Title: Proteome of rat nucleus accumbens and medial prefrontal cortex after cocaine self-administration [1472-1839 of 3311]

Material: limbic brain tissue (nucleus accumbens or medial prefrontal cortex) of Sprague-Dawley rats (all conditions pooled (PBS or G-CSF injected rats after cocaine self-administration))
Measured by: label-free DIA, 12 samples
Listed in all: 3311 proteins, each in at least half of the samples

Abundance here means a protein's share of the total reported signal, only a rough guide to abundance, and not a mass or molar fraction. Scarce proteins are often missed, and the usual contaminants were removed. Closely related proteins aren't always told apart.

Vps51: 55 ppm; Farsb: 55 ppm; Tsfm: 55 ppm; Gart: 55 ppm; Hpx: 55 ppm; Gstm2: 55 ppm; Pip5k1a: 55 ppm; Gng4: 55 ppm; Ehd4: 55 ppm; Atp1a4: 55 ppm; Ipo7: 55 ppm; Ppp6r1: 55 ppm; Pepd: 54 ppm; Clk2: 54 ppm; Csde1: 54 ppm; Nucb1: 54 ppm; Vcpip1: 54 ppm; Prpf19: 54 ppm.
Lrrc59: 54 ppm; Uggt1: 54 ppm; Exoc7: 54 ppm; Eloc: 54 ppm; Cdv3: 54 ppm; Copb2: 54 ppm; Etf1: 53 ppm; Rapgef4: 53 ppm; Eif4g2: 53 ppm; Nfasc: 53 ppm; Abhd16a: 53 ppm; LOC100360573: 53 ppm; RGD1559896: 53 ppm; Mtfr1l: 53 ppm; Ube2k: 53 ppm; AABR07016623.1: 53 ppm; Tsta3: 53 ppm; Atp2b2: 53 ppm.
Gcdh: 52 ppm; Rab4b: 52 ppm; Upf1: 52 ppm; Slc25a51: 52 ppm; Armc10: 52 ppm; Mtmr1: 52 ppm; Pfdn2: 52 ppm; Sult4a1: 52 ppm; Sumo2: 52 ppm; Kalrn: 52 ppm; Eci1: 51 ppm; Arcn1: 51 ppm; Cyb5a: 51 ppm; Faah: 51 ppm; Camk1: 51 ppm; Mapre1: 51 ppm; Csnk1a1: 51 ppm; Ppm1a: 51 ppm.
Mt-nd5: 51 ppm; Adcy9: 51 ppm; Glg1: 50 ppm; Blmh: 50 ppm; Pdk1: 50 ppm; Asah1: 50 ppm; Tmpo: 50 ppm; Cops5: 50 ppm; Epn2: 50 ppm; Rbm14: 50 ppm; Fdps: 50 ppm; Atg3: 50 ppm; LOC120101714: 50 ppm; Tsg101: 49 ppm; Plppr4: 49 ppm; Picalm: 49 ppm; Cops8: 49 ppm; Ipo4: 49 ppm.
Psmd14: 49 ppm; Lcmt1: 49 ppm; Tpd52l2: 49 ppm; Atp9a: 49 ppm; Pcca: 49 ppm; Gsr: 49 ppm; Tiprl: 48 ppm; LOC100912618: 48 ppm; Csnk1e: 48 ppm; Tmod1: 48 ppm; Ptpre: 48 ppm; Csnk2a2: 48 ppm; Ak3: 48 ppm; Dbt: 48 ppm; Epha4: 48 ppm; Sgtb: 48 ppm; Echdc1: 48 ppm; Tmx4: 48 ppm.
Cyld: 48 ppm; Clpp: 48 ppm; Pfdn6: 47 ppm; Map7d1: 47 ppm; Cacna2d3: 47 ppm; Mt-nd4: 47 ppm; Ndel1: 47 ppm; Galk1: 47 ppm; Sypl1: 47 ppm; Rpl35: 47 ppm; Cpsf2: 47 ppm; Mcu: 47 ppm; Tmem33: 47 ppm; Cstb: 47 ppm; Nmt1: 47 ppm; Eif3d: 47 ppm; Prkcsh: 47 ppm; Hnrnph3: 47 ppm.
Eif3b: 47 ppm; Syt12: 47 ppm; Iqsec2: 46 ppm; Ass1: 46 ppm; Gnpda1: 46 ppm; Sae1: 46 ppm; Tsr2: 46 ppm; Qars1: 46 ppm; Strap: 46 ppm; Chgb: 46 ppm; Hba-a3: 46 ppm; Naxe: 46 ppm; Afdn: 46 ppm; Stk39: 45 ppm; Exoc2: 45 ppm; Atp6v1g1: 45 ppm; Surf4: 45 ppm; Safb: 45 ppm.
Lamb2: 45 ppm; Gpx1: 45 ppm; Dnaja1: 45 ppm; Clic4: 45 ppm; Stum: 44 ppm; Elp1: 44 ppm; Tmed10: 44 ppm; Limch1: 44 ppm; Cblb: 44 ppm; RGD1306271: 44 ppm; Cars: 44 ppm; Cops7a: 44 ppm; Rpl36a: 44 ppm; Rasgrf2: 43 ppm; Cldn11: 43 ppm; Mydgf: 43 ppm; Shroom2: 43 ppm; Dgkq: 43 ppm.
Tfam: 43 ppm; Lpcat4: 43 ppm; Igg-2a: 43 ppm; Cnpy2: 43 ppm; Slc27a4: 43 ppm; Pdap1: 43 ppm; Fam98b: 43 ppm; Grpel1: 43 ppm; Camkk1: 43 ppm; Wdfy1: 42 ppm; Snrnp200: 42 ppm; Pcyt2: 42 ppm; Asns: 42 ppm; Dlgap1: 42 ppm; Serpina1: 42 ppm; A0A0G2K2F6 (Uncharacterized protein): 42 ppm; H2az1: 42 ppm; Cct6b: 42 ppm.
Htt: 42 ppm; Tstd3: 42 ppm; RGD1310819: 42 ppm; Acot13: 42 ppm; Tfg: 42 ppm; Map2k6: 41 ppm; Lrrc47: 41 ppm; Tagln2: 41 ppm; Exoc8: 41 ppm; Gabrb3: 41 ppm; Ppp1r12a: 41 ppm; Gclc: 41 ppm; Eif4a3: 41 ppm; Snx6: 41 ppm; Slc30a9: 41 ppm; Arfgef3: 41 ppm; Hnrnpll: 41 ppm; Scn2b: 41 ppm.
Dctn3: 41 ppm; Nck2: 40 ppm; Mpp6: 40 ppm; Exoc4: 40 ppm; Gucy1a2: 40 ppm; Rpl21: 40 ppm; Tecpr1: 40 ppm; Abhd12: 40 ppm; Ptpra: 40 ppm; Vps4a: 40 ppm; Sik3: 40 ppm; Cacng3: 40 ppm; Sms: 40 ppm; Etfdh: 40 ppm; Arl8a: 40 ppm; Mapt: 40 ppm; Jup: 40 ppm; Vps50: 39 ppm.
Grm5: 39 ppm; Pitpnb: 39 ppm; Hdgfl3: 39 ppm; Mtmr2: 39 ppm; Rab3gap1: 39 ppm; Man2c1: 39 ppm; Yjefn3: 39 ppm; Hnrnpdl: 39 ppm; Rhog: 39 ppm; Sntb1: 39 ppm; Ptprd: 39 ppm; Sez6l2: 39 ppm; Cpne7: 39 ppm; Eif3e: 39 ppm; Slk: 39 ppm; Snrpg: 39 ppm; Tspan2: 38 ppm; Cds2: 38 ppm.
Acaa2: 38 ppm; Necab1: 38 ppm; Mras: 38 ppm; Rpl9: 38 ppm; Pdpr: 38 ppm; Tbc1d17: 38 ppm; Rpl36l7: 38 ppm; Suclg2: 38 ppm; Plcl1: 38 ppm; Tmem65: 37 ppm; Prune1: 37 ppm; Pgam5: 37 ppm; Folh1: 37 ppm; Eif4g3: 37 ppm; Acadvl: 37 ppm; Rimbp2: 37 ppm; Dtd1: 37 ppm; Rbmxrtl: 37 ppm.
Cacnb3: 37 ppm; Cul5: 37 ppm; Pam: 37 ppm; Rab11fip5: 37 ppm; Rap2c: 37 ppm; Prpsap1: 37 ppm; Prmt1: 37 ppm; Pmpca: 37 ppm; Nrn1: 37 ppm; Nrcam: 37 ppm; Xpo7: 37 ppm; Mut: 36 ppm; Araf: 36 ppm; Vcan: 36 ppm; Ptges2: 36 ppm; Ubap2l: 36 ppm; Farsa: 36 ppm; Isoc1: 36 ppm.
Hdlbp: 36 ppm; Acyp1: 36 ppm; Rmdn3: 36 ppm; Rraga: 36 ppm; Ap1s1: 36 ppm; Ufm1: 36 ppm; Chp1: 36 ppm; Prpf8: 36 ppm; Snrpd1: 36 ppm; Fgb: 36 ppm; Snx5: 36 ppm; Kras: 36 ppm; Eml2: 36 ppm; Rheb: 35 ppm; Adk: 35 ppm; Llgl1: 35 ppm; Eif6: 35 ppm; Rap1gds1: 35 ppm.
Caprin1: 35 ppm; Snap47: 35 ppm; Ca1: 35 ppm; Abhd6: 35 ppm; Bcl2l13: 35 ppm; Ist1: 35 ppm; Myh14: 35 ppm; Vta1: 35 ppm; Sugt1: 35 ppm; Ppp6c: 35 ppm; Fam171a2: 35 ppm; Pcdh10: 35 ppm; C2cd4c: 35 ppm; Mri1: 35 ppm; Mark2: 35 ppm; Czib: 35 ppm; Timm8b: 35 ppm; Nedd8: 35 ppm.
H3-3b: 35 ppm; Olfm1: 35 ppm; Tpm4: 35 ppm; Sdhc: 35 ppm; Vps53: 35 ppm; Clasp1: 34 ppm; Cd82: 34 ppm; Tnpo2: 34 ppm; Sort1: 34 ppm; RSA-14-44: 34 ppm; Cops3: 34 ppm; Igsf21: 34 ppm; Pef1: 34 ppm; Prrt1: 34 ppm; Tagln: 34 ppm; Nudt2: 34 ppm; Pgrmc2: 34 ppm; Wnk1: 34 ppm.
Pdcd10: 34 ppm; Alyref: 34 ppm; Abhd14b: 34 ppm; Adrm1: 34 ppm; Txn2: 34 ppm; Rgs7bp: 34 ppm; Kpna3: 34 ppm; Inpp1: 34 ppm; Ajm1: 33 ppm; Lypla1: 33 ppm; Map6d1: 33 ppm; A1i3: 33 ppm; Snap91: 33 ppm; Exoc5: 33 ppm; Nos1: 33 ppm; Rps20: 33 ppm; Ndufv3: 33 ppm; Gmpr: 33 ppm.
Gad1: 33 ppm; Erp44: 33 ppm; Tmem35a: 33 ppm; Kif5b: 33 ppm; Cul1: 33 ppm; Pdpk1: 33 ppm; Plcxd3: 33 ppm; Iscu: 33 ppm; Babam2: 33 ppm; Rap1a: 33 ppm; Lgals1: 33 ppm; Gjc3: 33 ppm; U2af2: 32 ppm; Avl9: 32 ppm; NEWGENE_621351: 32 ppm; Nln: 32 ppm; Scg5: 32 ppm; Rps29: 32 ppm.
Rptor: 32 ppm; Dhx15: 32 ppm; Jpt1: 32 ppm; Fgg: 32 ppm; Htra2: 32 ppm; Dcps: 32 ppm; Slc7a5: 32 ppm; Tnpo3: 32 ppm; Mpi: 32 ppm; Cdc5l: 32 ppm; Pds5b: 32 ppm; Snph: 32 ppm; Glrx: 32 ppm; Ipo9: 32 ppm; Crip2: 32 ppm; Khdrbs1: 32 ppm; Ppp2r5b: 32 ppm; Tomm40: 32 ppm.
Vti1b: 32 ppm; Chordc1: 32 ppm; S100a1: 31 ppm; Nlgn2: 31 ppm; Ptk2: 31 ppm; Dync1i2: 31 ppm; Pcbp3: 31 ppm; Mlf2: 31 ppm.